Chlorocebus sabaeus PIK3C2A – Phosphatidylinositol-4-phosphate 3-kinase catalytic subunit type 2 alpha

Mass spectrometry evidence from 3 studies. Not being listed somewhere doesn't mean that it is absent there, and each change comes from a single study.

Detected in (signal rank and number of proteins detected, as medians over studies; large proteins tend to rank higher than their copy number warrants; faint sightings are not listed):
* COS-7 cells  rank 2400 of 7900 (1 study)
* Vero E6 cells  rank 2400 of 5100 (2 studies, 2100 to 2600)
* Vero E6 cells (Chlorocebus sabaeus with Severe acute respiratory syndrome coronavirus 2)  rank 2600 of 5200 (2 studies, 2300 to 2800)